== Leucylleucine ==

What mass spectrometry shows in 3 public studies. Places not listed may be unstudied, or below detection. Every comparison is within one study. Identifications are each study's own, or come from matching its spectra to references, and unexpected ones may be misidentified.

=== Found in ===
- blood serum (Homo sapiens) | 1 study
- blood plasma (Homo sapiens) | 1 study
- red blood cells (Homo sapiens) | 1 study
- cultured cells (Toxoplasma gondii) | 1 study